# ANXA2, Annexin A2 in Homo sapiens [P07355] (entries 1 to 289 of 1156)

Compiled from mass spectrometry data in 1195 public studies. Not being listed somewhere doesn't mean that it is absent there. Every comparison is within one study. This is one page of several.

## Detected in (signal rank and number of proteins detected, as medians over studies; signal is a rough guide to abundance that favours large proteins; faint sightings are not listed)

  amnion | rank 1 of 2100 (1 study)
  induced hepatocytes | rank 2 of 5900 (1 study)
  cholangiocytes | rank 3 of 7500 (1 study)
  olfactory neuroepithelial cells | rank 2 of 2900 (1 study)
  brain microvascular endothelial cells | rank 3 of 4900 (5 studies, 2 to 6)
  limbal epithelial stem cells | rank 3 of 4100 (1 study)
  proximal tubular epithelial cells | rank 4 of 6400 (1 study)
  aortic smooth muscle cells | rank 4 of 5300 (1 study)
  HBEC3-KT cells | rank 4 of 4600 (1 study)
  pericytes | rank 5 of 6500 (1 study)
  PEO1 cells | rank 5 of 6300 (1 study)
  lung endothelial cells | rank 6 of 8500 (1 study)
  endothelial colony forming cells | rank 6 of 8300 (1 study)
  tumor pericytes | rank 5 of 5600 (1 study)
  myotubes | rank 5 of 4800 (1 study)
  PSN1 cells | rank 7 of 8900 (1 study)
  Calu-3 cells | rank 6 of 7400 (2 studies, 3 to 10)
  brain endothelial cells | rank 7 of 8500 (1 study)
  kidney endothelial cells | rank 7 of 8500 (1 study)
  cardiac endothelial cells | rank 7 of 8400 (1 study)
  pancreatic stellate cells | rank 5 of 4200 (1 study)
  cultured adipocytes | rank 6 of 6000 (1 study)
  OKF6/TERT1 cells | rank 5 of 4100 (1 study)
  Hs 578T cells | rank 6 of 5800 (1 study)
  hTERT-BJ-5ta fibroblasts | rank 4 of 2300 (1 study)
  KURAMOCHI cells | rank 6 of 5100 (1 study)
  iPSC-derived endothelial cells | rank 7 of 6700 (1 study)
  glioblastoma stem cells | rank 5 of 3400 (1 study)
  aortic endothelial cells | rank 8 of 8600 (1 study)
  vestibular schwannoma | rank 2 of 530 (1 study)
  liver endothelial cells | rank 8 of 8400 (1 study)
  A549-ACE2 cells | rank 7 of 6300 (1 study)
  pancreatic tumor epithelium | rank 5 of 3200 (1 study)
  MDA-MB-435 cells | rank 4 of 2000 (1 study)
  skin fibroblasts | rank 6 of 4500 (3 studies, 4 to 70)
  LN-229 cells | rank 5 of 2900 (1 study)
  kidney tubular epithelial cells | rank 9 of 9200 (1 study)
  low-grade serous ovarian carcinoma cell lines | rank 7 of 5500 (1 study)
  osteoblasts | rank 8 of 7100 (1 study)
  blood outgrowth endothelial cells | rank 9 of 8300 (1 study)
  coronary artery smooth muscle cells | rank 6 of 3600 (2 studies, 4 to 8)
  MCF10A cells | rank 8 of 6300 (7 studies, 3 to 14)
  subcutaneous adipose tissue | rank 7 of 4800 (2 studies)
  BxPC-3 cells | rank 6 of 3300 (3 studies, 6 to 13)
  temporal artery | rank 7 of 4200 (1 study)
  Calu-3 cells (Homo sapiens with Severe acute respiratory syndrome coronavirus 2) | rank 10 of 7400 (4 studies, 4 to 17)
  gingival fibroblasts (Homo sapiens with Human alphaherpesvirus 1) | rank 8 of 5200 (1 study)
  cardiac fibroblasts | rank 7 of 3900 (1 study)
  BJ-5ta cells | rank 9 of 6400 (1 study)
  craniopharyngioma | rank 7 of 3600 (1 study)
  umbilical vein endothelial cells | rank 9 of 5900 (3 studies, 7 to 40)
  luminal progenitor cells | rank 9 of 5800 (1 study)
  honeycomb cyst airway | rank 7 of 3500 (1 study)
  A549 cells (Homo sapiens with Influenza A virus) | rank 11 of 8600 (3 studies, 4 to 20)
  placenta barrier model | rank 10 of 7000 (1 study)
  astrocytes (Homo sapiens with Severe acute respiratory syndrome coronavirus 2) | rank 9 of 5600 (1 study)
  iPSC-derived astrocytes | rank 10 of 6900 (3 studies, 8 to 18)
  bone marrow mesenchymal stem cells | rank 9 of 5500 (2 studies, 5 to 13)
  SCC61 cells | rank 7 of 3300 (1 study)
  KM12 cells | rank 10 of 6700 (1 study)
  SW480 cells | rank 10 of 6700 (6 studies, 5 to 24)
  BT-20 cells | rank 11 of 8100 (1 study)
  pericytes (Homo sapiens with Human immunodeficiency virus 1 with Severe acute respiratory syndrome coronavirus 2) | rank 10 of 6500 (1 study)
  A549-ACE2 cells (Homo sapiens with Severe acute respiratory syndrome coronavirus 2) | rank 10 of 6300 (1 study)
  NIH:OVCAR-3 cells | rank 9 of 4900 (1 study)
  articular chondrocytes | rank 11 of 7200 (1 study)
  pancreatic tumor | rank 10 of 5700 (2 studies, 8 to 12)
  astrocytes (Homo sapiens with Human immunodeficiency virus 1 with Severe acute respiratory syndrome coronavirus 2) | rank 10 of 5600 (1 study)
  pericytes (Homo sapiens with Severe acute respiratory syndrome coronavirus 2) | rank 11 of 6500 (1 study)
  3D bone model | rank 8 of 3300 (1 study)
  HT-1080 cells | rank 13 of 8500 (2 studies, 10 to 16)
  giant cell tumor of bone cells | rank 12 of 7000 (1 study)
  adipose-derived stem cells | rank 8 of 3100 (1 study)
  mesangial cells | rank 12 of 6800 (1 study)
  thoracic aorta | rank 12 of 6800 (1 study)
  Caco-2 cells | rank 12 of 6800 (3 studies, 8 to 230)
  H292 cells | rank 6 of 1700 (1 study)
  meibomian gland carcinoma cells | rank 9 of 3800 (1 study)
  LPS141 cells | rank 12 of 6600 (1 study)
  OVCAR-3 cells | rank 13 of 7300 (3 studies, 4 to 40)
  occipital artery | rank 10 of 4200 (1 study)
  UM-UC-3 cells | rank 10 of 4100 (2 studies, 5 to 15)
  DAOY cells | rank 12 of 5900 (2 studies, 10 to 14)
  small airway | rank 8 of 2600 (1 study)
  HPAF-II cells | rank 11 of 4900 (1 study)
  EGI-1 cells | rank 12 of 5800 (1 study)
  JSQ-3 cells | rank 9 of 3300 (1 study)
  A549 cells | rank 13 of 6700 (20 studies, middle half 10 to 20)
  HaCaT cells | rank 10 of 3900 (4 studies, 7 to 440)
  A549 cells (Homo sapiens with Simian adenovirus Y25 with Severe acute respiratory syndrome coronavirus 2) | rank 13 of 6400 (1 study)
  LS180 cells | rank 17 of 11000 (1 study)
  1321N1 cells | rank 17 of 11000 (1 study)
  choroid plexus organoids | rank 13 of 6300 (1 study)
  CuFi-5 cells | rank 10 of 3700 (1 study)
  monocyte-derived macrophages | rank 12 of 5000 (6 studies, 6 to 140)
  HFFF2 cells | rank 14 of 6700 (1 study)
  OECM-1 cells | rank 14 of 6700 (1 study)
  iPSC-derived astrocytes (Homo sapiens with JC polyomavirus) | rank 15 of 7600 (1 study)
  HUVEC | rank 14 of 6500 (5 studies, 6 to 46)
  HT-29 cells | rank 16 of 8300 (4 studies, 6 to 59)
  anterior lens capsule | rank 13 of 5500 (1 study)
  SQ20B cells | rank 10 of 3200 (1 study)
  keratinocytes | rank 11 of 3800 (3 studies, 2 to 22)
  WI-38 cells | rank 9 of 2500 (1 study)
  N/TERT-1 keratinocytes | rank 15 of 6900 (1 study)
  LX-2 cells | rank 16 of 7300 (2 studies, 8 to 23)
  U2OS cells | rank 15 of 6600 (11 studies, middle half 10 to 20)
  dermal fibroblasts | rank 14 of 5700 (8 studies, middle half 9 to 19)
  SK-OV-3 cells | rank 13 of 4900 (2 studies, 12 to 14)
  intestinal organoid monolayers (Homo sapiens with microbial community) | rank 15 of 6300 (1 study)
  HMC3 cells | rank 17 of 8100 (2 studies, 16 to 18)
  astrocytes | rank 12 of 4000 (3 studies, 9 to 17)
  HFFF-TERT fibroblasts (Homo sapiens with Human betaherpesvirus 5) | rank 16 of 7000 (2 studies, 9 to 23)
  AGS cells | rank 14 of 5300 (3 studies, 6 to 16)
  Caco-2 cells (Homo sapiens with Severe acute respiratory syndrome coronavirus 2) | rank 14 of 5200 (3 studies, 9 to 24)
  jejunal enteroids | rank 16 of 6700 (1 study)
  SNU-423 cells | rank 16 of 6600 (1 study)
  Capan-2 cells | rank 14 of 4900 (1 study)
  coronary artery endothelial cells | rank 14 of 4700 (3 studies, 12 to 30)
  UMRC-2 cells | rank 10 of 2400 (1 study)
  MelJuSo cells | rank 14 of 5000 (2 studies, 14 to 15)
  OVCAR-8 cells | rank 16 of 6000 (1 study)
  PC-3 cells | rank 13 of 3900 (7 studies, 7 to 27)
  EA.hy926 cells | rank 18 of 7900 (2 studies, 12 to 25)
  intrahepatic cholangiocarcinoma cell lines | rank 11 of 2700 (1 study)
  A549 cells (Homo sapiens with Human adenovirus C serotype 5) | rank 16 of 5600 (1 study)
  cancer-associated fibroblasts | rank 18 of 6700 (2 studies, 16 to 19)
  alveoli | rank 8 of 1400 (1 study)
  SW480 and SW620 cells | rank 13 of 3700 (1 study)
  ES-2 cells | rank 15 of 4800 (1 study)
  RPE-1 cells | rank 8 of 1300 (3 studies, 4 to 10)
  epithelium overlying fibroblastic foci | rank 11 of 2500 (1 study)
  SNU-387 cells | rank 18 of 6300 (2 studies, 11 to 24)
  liver microtissues | rank 8 of 1300 (1 study)
  ARPE-19 cells | rank 18 of 6600 (2 studies, 17 to 19)
  DU145 cells | rank 18 of 6200 (2 studies, 13 to 22)
  DKFZ-BT66 cells | rank 17 of 5700 (1 study)
  dermal microvascular endothelial cells | rank 18 of 6700 (2 studies, 17 to 20)
  RERF-LC-KJ cells | rank 13 of 3300 (1 study)
  U-87 MG cells | rank 17 of 5400 (2 studies, 5 to 29)
  HCC827 cells | rank 16 of 4500 (2 studies, 9 to 22)
  MRC-5 cells | rank 18 of 5900 (1 study)
  nasal mucosa | rank 15 of 4000 (1 study)
  Tig120 fibroblasts | rank 14 of 3500 (1 study)
  MFM223 and MDA-MB-231 cells | rank 20 of 6900 (1 study)
  NCI-H292 cells | rank 11 of 2000 (1 study)
  EBC-1 cells | rank 21 of 7100 (1 study)
  pancreatic duct-like organoids | rank 18 of 5200 (2 studies, 2 to 34)
  HPNE cells | rank 13 of 2600 (2 studies, 10 to 16)
  SGBS preadipocytes | rank 13 of 2600 (1 study)
  bone marrow mesenchymal progenitor cells | rank 15 of 3500 (1 study)
  NCI-H1650 cells | rank 15 of 3300 (1 study)
  MRC-5 cells (Homo sapiens with Simian adenovirus Y25 with Severe acute respiratory syndrome coronavirus 2) | rank 20 of 5900 (1 study)
  ABC-1 cells | rank 15 of 3300 (1 study)
  MSTO-211H spheroids | rank 5 of 360 (1 study)
  uterine fluid | rank 13 of 2400 (1 study)
  epidermal keratinocytes | rank 16 of 3400 (2 studies, 7 to 24)
  ReN-derived astrocytes | rank 13 of 2300 (1 study)
  tumor-associated macrophages | rank 18 of 4700 (2 studies, 4 to 33)
  hTERT RPE-1 cells | rank 24 of 7800 (2 studies, 20 to 28)
  osteosarcoma cells | rank 23 of 7100 (1 study)
  Caki-1 cells | rank 13 of 2200 (1 study)
  DKFZ-BT40 cells | rank 21 of 5600 (1 study)
  neuroepithelial stem cells | rank 16 of 3200 (1 study)
  PANC-1 cells | rank 22 of 5900 (6 studies, 11 to 32)
  bladder cancer cell lines | rank 20 of 4900 (1 study)
  cartilage chondrocytes | rank 16 of 3100 (1 study)
  T24 cells | rank 22 of 5700 (3 studies, 21 to 310)
  MDA-MB-231 cells | rank 22 of 5600 (22 studies, middle half 14 to 34)
  patient-derived tumoroids | rank 24 of 6600 (1 study)
  circulating osteoprogenitor cells | rank 16 of 2900 (1 study)
  melanoma | rank 26 of 7300 (3 studies, 23 to 400)
  pancreatic cancer cell lines | rank 18 of 3500 (1 study)
  fibroblasts | rank 25 of 6800 (5 studies, 6 to 730)
  olfactory mucosa | rank 18 of 3300 (1 study)
  HFF cells infected with parasites (Toxoplasma gondii with Homo sapiens) | rank 20 of 4000 (1 study)
  iPSC-derived macrophages | rank 23 of 5300 (3 studies, 11 to 25)
  AC16 cells | rank 26 of 6500 (2 studies, 18 to 33)
  lung tumor | rank 26 of 6600 (3 studies, 23 to 45)
  SK-MEL-2 cells | rank 26 of 6600 (1 study)
  exocrine pancreas parenchyma | rank 16 of 2500 (1 study)
  synovial membrane | rank 27 of 7000 (1 study)
  esophagus | rank 19 of 3400 (5 studies, 9 to 32)
  HCCLM3 cells | rank 25 of 5800 (1 study)
  lung | rank 19 of 3400 (9 studies, middle half 12 to 25)
  sural nerve | rank 10 of 920 (1 study)
  NCI-H2030 cells | rank 26 of 6200 (1 study)
  HGEK-16 gingival keratinocytes (Homo sapiens with Aggregatibacter actinomycetemcomitans) | rank 19 of 3300 (1 study)
  infrarenal aorta | rank 16 of 2300 (1 study)
  medulla-derived Silk-Ovarioids | rank 8 of 580 (1 study)
  DLD-1 cells | rank 27 of 6600 (5 studies, 5 to 36)
  K029A cells | rank 27 of 6600 (1 study)
  cancer cell lines | rank 27 of 6600 (1 study)
  cortex-derived Silk-Ovarioids | rank 8 of 580 (1 study)
  colon cancer cells | rank 26 of 6100 (1 study)
  SCC-25 cells | rank 19 of 3300 (1 study)
  pancreatic stroma | rank 15 of 2000 (1 study)
  colorectal cancer organoids | rank 24 of 4600 (4 studies, 15 to 47)
  fibroblastic foci | rank 18 of 2700 (1 study)
  monocytes | rank 19 of 3000 (3 studies, 12 to 32)
  HFFF2 cells (Homo sapiens with Human betaherpesvirus 5) | rank 29 of 6800 (1 study)
  BPH1 cells | rank 14 of 1600 (1 study)
  SK-MEL-28 cells | rank 30 of 7000 (2 studies, 22 to 37)
  SUM159PT cells | rank 29 of 6400 (3 studies, 11 to 30)
  fibroblasts (Homo sapiens with Murine respirovirus) | rank 31 of 7300 (1 study)
  RCC4 cells | rank 29 of 6300 (1 study)
  HGEK-16 gingival keratinocytes (Homo sapiens with Aggregatibacter aphrophilus) | rank 21 of 3300 (1 study)
  RKO cells | rank 27 of 5200 (3 studies, 16 to 46)
  glioma stem cells | rank 32 of 7000 (3 studies, 6 to 33)
  fibroblasts (Homo sapiens with human cytomegalovirus) | rank 31 of 6600 (1 study)
  HGEK-16 gingival keratinocytes (Homo sapiens with Aggregatibacter aphrophilus with Aggregatibacter actinomycetemcomitans) | rank 22 of 3300 (1 study)
  MDA-MB-231-LM2 cells | rank 29 of 5600 (1 study)
  intermediate monocytes | rank 25 of 4100 (1 study)
  MDA-MB-468 cells | rank 32 of 6700 (3 studies, 8 to 45)
  HCT116 cells | rank 32 of 6700 (17 studies, middle half 20 to 49)
  BT12 cells | rank 19 of 2400 (1 study)
  HGEK-16 gingival keratinocytes | rank 22 of 3100 (1 study)
  H441 cells | rank 35 of 7600 (3 studies, 14 to 49)
  BT-549 cells | rank 31 of 5900 (4 studies, 9 to 120)
  HepaRG cells | rank 19 of 2200 (1 study)
  placental villi | rank 23 of 3200 (1 study)
  MIA PaCa-2 cells | rank 29 of 5100 (7 studies, 19 to 44)
  HBLAK cells | rank 20 of 2400 (1 study)
  head and neck squamous cell carcinoma tumor | rank 39 of 9200 (1 study)
  gastric tumor tissue | rank 16 of 1500 (1 study)
  mesenchymal stem cells | rank 34 of 6900 (2 studies, 5 to 64)
  A375 cells | rank 33 of 6000 (10 studies, middle half 26 to 130)
  peripheral nerve | rank 9 of 450 (1 study)
  trophoblast stem cells | rank 31 of 5200 (2 studies, 28 to 34)
  SW1710 cells | rank 22 of 2500 (1 study)
  HEK293A cells | rank 29 of 4400 (1 study)
  skin | rank 22 of 2300 (12 studies, middle half 20 to 26)
  meninges | rank 25 of 3100 (1 study)
  Huh7 cells | rank 38 of 7200 (11 studies, middle half 28 to 64)
  meningioma | rank 15 of 1100 (1 study)
  adipocytes | rank 28 of 3700 (2 studies, 2 to 55)
  SW620 cells | rank 38 of 6500 (5 studies, 28 to 91)
  uterosacral ligament | rank 14 of 870 (1 study)
  oral squamous cell carcinoma | rank 32 of 4600 (1 study)
  SeAx cells | rank 28 of 3500 (1 study)
  sonicate fluid | rank 25 of 2700 (1 study)
  pancreatic tumor stroma | rank 21 of 1900 (1 study)
  ovarian clear cell carcinoma cells | rank 38 of 6100 (1 study)
  mature monocyte-derived dendritic cells | rank 30 of 3800 (1 study)
  VM-Cub-1 cells | rank 24 of 2400 (1 study)
  HSC-6 cells | rank 28 of 3200 (1 study)
  NB1 cells | rank 45 of 8300 (2 studies, 17 to 73)
  SF188 cells | rank 26 of 2800 (1 study)
  transplanted colon organoids | rank 34 of 4700 (1 study)
  ovarian tumor | rank 47 of 8900 (1 study)
  endothelial cells | rank 26 of 2700 (2 studies, 20 to 32)
  CD4+CCR6+ T cells | rank 36 of 5000 (1 study)
  jejunal mucosa | rank 41 of 6400 (1 study)
  metastatic pancreatic ductal adenocarcinoma tumor | rank 43 of 7000 (1 study)
  C-28/I2 cells | rank 32 of 3800 (1 study)
  internal thoracic artery endothelial cells | rank 29 of 3000 (1 study)
  midbrain organoids | rank 42 of 6300 (1 study)
  colon | rank 36 of 4600 (4 studies, 24 to 69)
  breast tumor | rank 36 of 4400 (6 studies, 24 to 110)
  breast | rank 32 of 3500 (4 studies, 17 to 46)
  Ishikawa cells | rank 45 of 6800 (1 study)
  colorectal adenoma | rank 40 of 5200 (2 studies, 29 to 50)
  tumor | rank 44 of 6200 (1 study)
  tubulointerstitium | rank 20 of 1300 (1 study)
  glioblastoma cells | rank 39 of 4800 (4 studies, 5 to 200)
  monocyte-derived mature dendritic cells (Homo sapiens with Human alphaherpesvirus 1) | rank 36 of 3900 (1 study)
  colon organoids | rank 50 of 7500 (1 study)
  differentiated neurons | rank 33 of 3200 (1 study)
  ovarian carcinoma | rank 39 of 4400 (1 study)
  pleura | rank 44 of 5500 (1 study)
  monocyte-derived mature dendritic cells | rank 37 of 3900 (1 study)
  carotid atherosclerotic plaque | rank 33 of 3000 (2 studies, 21 to 45)
  CHME3 cells | rank 37 of 3800 (1 study)
  WM-266-4 cells | rank 30 of 2500 (1 study)
  jejunal enterocytes | rank 48 of 6200 (1 study)
  epidermis | rank 20 of 1000 (3 studies, 20 to 27)
  trigeminal ganglion | rank 30 of 2300 (1 study)
  anus | rank 32 of 2600 (1 study)
  cultured breast cell line | rank 53 of 6900 (1 study)
  A375R cells | rank 48 of 5600 (1 study)
  cartilage | rank 16 of 620 (1 study)
  CaOV3 cells | rank 46 of 5000 (1 study)
  urothelial tumoroids | rank 41 of 3800 (1 study)
  CD8+ CAR-T cells | rank 53 of 6400 (1 study)
  OCI-AML3 cells | rank 44 of 4300 (1 study)
  placental villi (Homo sapiens with Zika virus) | rank 38 of 3200 (1 study)
  synovial fibroblasts | rank 24 of 1300 (2 studies, 8 to 40)
  ocular surface | rank 27 of 1600 (1 study)
  lung adenocarcinoma | rank 47 of 4800 (2 studies, 20 to 74)